## Lipid changes in mouse bone marrow-derived macrophages stimulated with LPS plus IFNγ (positive-mode LC-MS/MS) (rows 1–259 of 518)

Mouse bone marrow-derived macrophages were stimulated for 24 hours with LPS and IFNγ and compared with untreated cells. LPS signals through TLR4 and MyD88, and the combination with IFNγ produces the classically activated, M1-like inflammatory state, which is known to reorganise lipid storage and membrane composition. Lipids were profiled by reversed-phase LC-MS/MS in positive-ion mode.

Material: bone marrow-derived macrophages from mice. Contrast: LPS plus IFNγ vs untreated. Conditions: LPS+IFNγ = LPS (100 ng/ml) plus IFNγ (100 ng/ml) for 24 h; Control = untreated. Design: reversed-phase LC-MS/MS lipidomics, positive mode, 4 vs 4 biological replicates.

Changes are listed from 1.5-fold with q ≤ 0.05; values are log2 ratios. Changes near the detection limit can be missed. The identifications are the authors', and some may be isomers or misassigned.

Of 731 compounds tested, 254 were higher and 264 lower in “LPS+IFNγ” than in “Control”.

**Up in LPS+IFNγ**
Compound	Log2 ratio	Consistent replicates
TG 18:1_18:1_20:3	+6.1	4/4
TG 16:0_12:0_20:4	+6.1	4/4
TG 16:1_14:0_20:4	+5.5	4/4
TG 16:1_18:1_18:1	+5.5	4/4
TG 18:1_18:1_18:2	+5.4	4/4
TG 16:0_14:1_20:4	+5.1	4/4
TG 16:0_18:2_18:2	+5.0	4/4
TG 16:0_14:2_16:0	+4.9	4/4
TG 16:1_16:1_18:1	+4.9	4/4
TG 16:1_14:0_22:5	+4.8	4/4
TG 16:0_13:0_22:4	+4.7	4/4
TG 16:0_17:1_18:1	+4.7	4/4
TG 17:0_18:1_18:1	+4.7	4/4
TG 18:1_17:1_18:1	+4.6	4/4
TG 16:0_12:0_18:2	+4.5	4/4
TG 16:0_14:1_18:1	+4.5	4/4
PC 14:0_14:0	+4.5	4/4
TG 14:0_17:1_20:4	+4.4	4/4
TG 18:1_14:0_22:6	+4.4	4/4
TG 18:2_18:2_18:2	+4.3	4/4
TG 16:0_14:0_22:6	+4.3	4/4
TG 16:1_18:1_22:4	+4.3	4/4
TG 16:1_18:2_18:2	+4.2	4/4
TG 16:0_18:1_20:3	+4.2	4/4
PC 16:1_18:2	+4.2	4/4
TG 16:0_14:0_20:3	+4.2	4/4
TG 18:1_18:1_18:1	+4.1	4/4
TG 18:1_18:2_18:2	+4.1	4/4
TG 18:1_18:1_24:1	+4.1	4/4
TG 14:0_17:1_22:5	+4.1	4/4
TG 16:1_18:1_22:5	+4.1	4/4
TG 15:0_18:1_18:2	+4.1	4/4
TG 18:0_18:1_18:1	+4.1	4/4
TG 16:0_18:1_18:1	+4.1	4/4
DG 18:1_18:2	+4.0	4/4
TG 16:0_14:0_18:1	+4.0	4/4
TG 18:0_17:1_22:6	+4.0	4/4
TG 16:0_12:0_18:1	+3.9	4/4
TG 18:1_17:1_18:2	+3.8	4/4
TG 16:0_17:1_22:6	+3.8	4/4
TG 15:0_16:0_22:6	+3.8	4/4
TG 16:0_14:0_14:0	+3.8	4/4
TG 16:0_17:0_18:1	+3.7	4/4
TG 20:1_18:1_18:1	+3.7	4/4
TG 15:0_16:0_20:3	+3.7	4/4
TG 16:0_18:1_18:3	+3.7	4/4
TG 16:0_16:0_18:1	+3.6	4/4
TG 19:1_18:1_20:4	+3.6	4/4
TG 15:0_16:0_18:1	+3.5	4/4
TG 18:0_16:0_18:1	+3.5	4/4
TG 18:1_18:2_18:3	+3.5	4/4
TG 16:0_17:0_22:6	+3.5	4/4
PC 15:0_14:0	+3.5	4/4
TG 16:0_14:2_18:1	+3.4	4/4
TG 16:0_14:0_16:0	+3.4	4/4
TG 16:1_18:1_18:2	+3.4	4/4
PE 18:1_18:2	+3.4	4/4
TG 16:0_18:1_22:6	+3.4	4/4
TG 16:0_16:0_20:3	+3.4	4/4
TG 16:0_16:0_20:5	+3.4	4/4
TG 18:0_17:0_22:6	+3.3	4/4
TG 18:1_14:0_20:4	+3.3	4/4
TG 15:0_18:1_20:4	+3.3	4/4
TG 16:0_14:0_20:4	+3.3	4/4
TG 19:1_18:0_18:1	+3.3	4/4
TG 16:0_16:0_22:6	+3.1	4/4
TG 16:0_14:1_22:6	+3.1	4/4
TG 15:0_18:1_22:5	+3.1	4/4
TG 16:0_17:0_20:3	+3.1	4/4
TG 18:0_18:1_20:3	+3.1	4/4
TG 18:1_14:1_22:6	+3.0	4/4
TG 16:0_12:0_14:0	+2.9	4/4
TG 16:0_16:0_18:2	+2.9	4/4
TG 18:0_18:1_22:6	+2.9	4/4
TG 19:1_16:0_18:0	+2.9	4/4
HexCer 18:0;O2/24:1	+2.9	4/4
TG 18:0_16:0_16:0	+2.9	4/4
TG 17:0_18:1_20:4	+2.9	4/4
TG 18:0_18:1_20:0	+2.9	4/4
TG 16:0_18:1_24:1	+2.8	4/4
TG 16:0_18:1_22:5	+2.8	4/4
TG 18:0_16:0_20:3	+2.8	4/4
PE 18:1_18:1	+2.7	4/4
TG 18:0_18:1_22:5	+2.7	4/4
PS 18:1_18:2	+2.7	4/4
TG 18:0_15:0_16:0	+2.7	4/4
TG 15:0_14:0_18:1	+2.6	4/4
TG 18:0_18:0_18:1	+2.6	4/4
HexCer 18:0;O2/24:0	+2.6	4/4
TG 16:0_16:0_16:0	+2.6	4/4
TG 18:1_17:1_20:3	+2.6	4/4
TG 18:1_18:1_24:0	+2.6	4/4
TG 18:1_17:1_22:6	+2.6	4/4
TG 15:0_16:0_16:0	+2.6	4/4
TG 17:0_18:1_20:3	+2.6	4/4
TG 18:1_17:1_22:5	+2.6	4/4
PC 20:1_22:4	+2.6	4/4
TG 15:0_16:0_20:4	+2.5	4/4
TG 18:0_16:0_22:6	+2.5	4/4
TG 16:1_18:2_22:6	+2.5	4/4
PE 16:0_18:2	+2.4	4/4
TG 16:0_16:0_17:0	+2.4	4/4
CAR 17:0	+2.4	4/4
TG 17:0_18:1_22:3	+2.4	4/4
TG 18:0_17:0_20:4	+2.4	4/4
TG 18:0_18:1_20:4	+2.3	4/4
PC 17:1_16:1	+2.3	4/4
TG 18:0_16:0_22:5	+2.3	4/4
CAR 17:1	+2.2	4/4
TG 18:0_16:0_17:0	+2.2	4/4
TG 16:0_16:0_22:5	+2.1	4/4
TG 18:0_18:0_20:3	+2.1	4/4
TG 15:0_14:0_14:0	+2.1	4/4
TG 18:0_18:0_20:4	+2.1	4/4
TG 15:0_14:0_16:0	+2.1	4/4
PC 18:2_18:4	+2.0	4/4
TG 18:0_22:3_22:4	+2.0	4/4
PC 16:1_16:1	+2.0	4/4
TG 16:0_18:1_20:4	+2.0	4/4
PC 18:2_18:2	+2.0	4/4
TG 16:0_18:1_22:4	+1.9	4/4
TG 18:0_17:0_22:4	+1.9	4/4
TG 16:0_16:0_22:4	+1.9	4/4
CAR 16:0	+1.9	4/4
CAR 18:1	+1.9	4/4
TG 18:0_18:0_22:5	+1.9	4/4
PC 16:0_16:1	+1.9	4/4
HexCer 18:0;O2/22:0	+1.8	4/4
TG 18:1_18:1_22:5	+1.8	4/4
PE 18:0_18:2	+1.8	4/4

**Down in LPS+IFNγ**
Molecule	Log2 ratio	Consistent replicates
PC 18:1_20:1	-5.9	4/4
PC 18:4_18:0	-4.6	4/4
PC 16:0_20:2	-4.5	4/4
LPC O-20:2	-4.3	4/4
CE 20:4	-4.3	4/4
CE 22:4	-4.1	4/4
PC O-20:3_22:6	-4.1	4/4
LPC O-20:4	-4.0	4/4
LPS O-18:0	-3.8	4/4
TG O-16:0_22:4_22:4	-3.7	4/4
LPC O-14:0	-3.7	4/4
LPC O-18:1	-3.6	4/4
Cer 17:0;O2/16:0	-3.6	4/4
PS O-18:1_22:5	-3.5	4/4
CE 22:5	-3.5	4/4
Cer 18:1;O3/26:0;O	-3.4	4/4
Cer 18:1;O3/16:1	-3.3	4/4
Cer 18:2;O2/16:1	-3.3	4/4
PC O-20:3_20:4	-3.3	4/4
LPC 22:5	-3.3	4/4
Cer 44:2;O3	-3.3	4/4
LPS 18:0	-3.2	4/4
LPC 22:6	-3.2	4/4
PC O-20:4_22:6	-3.2	4/4
TG O-18:0_22:4_22:4	-3.1	4/4
LPC 20:2	-3.1	4/4
LPC 19:1	-3.1	4/4
LPC 17:1	-3.0	4/4
LPC 22:4	-3.0	4/4
TG 8:0_10:0_10:0	-2.9	4/4
Cer 36:0;O2	-2.9	4/4
PC O-18:3_20:4	-2.9	4/4
LPC 20:4	-2.8	4/4
PC O-18:3_18:1	-2.8	4/4
LPC O-18:3	-2.8	4/4
LPC O-16:0	-2.8	4/4
TG O-16:0_22:4_22:5	-2.7	4/4
LPC O-16:1	-2.7	4/4
PC O-14:1_18:0	-2.7	4/4
TG O-16:0_22:4_22:6	-2.7	4/4
TG O-18:0_22:4_22:5	-2.7	4/4
PC 20:3_20:4	-2.7	4/4
LPC 18:1	-2.6	4/4
PC O-16:0_16:0	-2.6	4/4
LPC 20:1	-2.6	4/4
DG 18:0_18:0	-2.6	4/4
LPC O-20:3	-2.6	4/4
Cer 34:2;O4	-2.6	4/4
Cer 18:2;O2/26:0	-2.5	4/4
Cer 18:1;O2/18:0	-2.5	4/4
PC O-18:3_18:2	-2.5	4/4
PC O-20:4_22:4	-2.5	4/4
PC O-18:1_22:5	-2.5	4/4
Cer 18:2;O2/24:1	-2.4	4/4
Cer 17:1;O2/24:1	-2.4	4/4
PS O-18:0_20:4	-2.4	4/4
Cer 18:0;O3/18:0	-2.4	4/4
LPC O-16:2	-2.4	4/4
Cer 22:0;O2/24:0	-2.4	4/4
LPC 18:3	-2.4	4/4
PC O-18:3_22:4	-2.3	4/4
PE P-18:1_20:4	-2.3	4/4
PC 17:0_20:3	-2.3	4/4
LPC 16:0	-2.3	4/4
SM 40:4;O2	-2.3	4/4
LPC 17:0	-2.3	4/4
PC O-20:4_18:2	-2.3	4/4
Cer 41:0;O3;O	-2.3	4/4
Cer 18:1;O3/23:0	-2.2	4/4
Cer 19:2;O2/18:0;O2	-2.2	4/4
PC 18:1_22:1	-2.2	4/4
PC O-18:3_16:0	-2.2	4/4
LPC 15:0	-2.2	4/4
PC O-18:3_18:0	-2.1	4/4
PC O-20:4_20:4	-2.1	4/4
SM 39:4;O2	-2.1	4/4
LPC O-18:2	-2.1	4/4
LPC 18:0	-2.1	4/4
PC O-18:1_20:4	-2.1	4/4
Cer 18:0;O3/16:0	-2.0	4/4
PE 22:4_20:4	-2.0	4/4
Cer 17:1;O2/24:0;O	-2.0	4/4
PG 22:3_22:4	-2.0	4/4
TG O-20:0_16:0_22:4	-2.0	4/4
PC O-18:2_22:6	-2.0	4/4
Cer 18:1;O2/16:0	-2.0	4/4
PC O-20:2_22:3	-2.0	4/4
CE 22:6	-2.0	4/4
LPC 20:0	-2.0	4/4
LPC 20:3	-2.0	4/4
PE P-16:0_20:4	-2.0	4/4
Cer 17:0;O3/24:0	-1.9	4/4
PC O-20:2_22:4	-1.9	4/4
LPC O-20:0	-1.9	4/4
LPC 19:0	-1.9	4/4
CE 18:2	-1.9	4/4
TG O-18:1_20:4_20:4	-1.9	4/4
PC O-20:4_20:3	-1.9	4/4
PC O-20:2_20:1	-1.9	4/4
PC O-16:0_24:2	-1.9	4/4
PC O-20:0_20:4	-1.9	4/4
Cer 17:0;O3/23:0	-1.9	4/4
LPC 22:1	-1.8	4/4
Cer 17:1;O2/16:0	-1.8	4/4
SM 40:4;O3	-1.8	4/4
TG O-18:2_20:4_20:4	-1.8	4/4
TG 22:4_20:4_22:5	-1.8	4/4
Cer 17:0;O3/16:0	-1.8	4/4
DG 18:0_16:0	-1.8	4/4
PE 20:4_22:6	-1.8	4/4
LSM 20:0;O3	-1.8	4/4
Cer 17:0;O4/24:0	-1.8	4/4
PC 20:5_22:6	-1.8	4/4
PC O-16:1_20:4	-1.7	4/4
PC O-14:0_16:0	-1.7	4/4
Cer 18:1;O2/24:0;O	-1.7	4/4
PC O-16:0_20:4	-1.7	4/4
TG 8:0_8:0_10:0	-1.7	4/4
Coenzyme Q7	-1.7	4/4
PS 16:0_16:0	-1.7	4/4
PC O-16:1_22:4	-1.7	4/4
CE 20:3	-1.7	4/4
Cer 16:1;O2/16:0	-1.7	4/4
Coenzyme Q6	-1.7	4/4
PC O-14:0_20:4	-1.7	4/4
PC O-20:2_22:5	-1.7	4/4
Coenzyme Q9	-1.7	4/4
PC O-16:1_16:1	-1.7	4/4
Coenzyme Q8	-1.6	4/4

Triglycerides dominate the increases, many of them by 20- to 70-fold, in line with lipid droplet accumulation in inflammatory macrophages. The decreases include cholesteryl esters (CE 20:4, 22:4, 22:5), many lysophosphatidylcholines including ether-linked forms, several ether-linked phosphatidylcholines and a number of ceramides.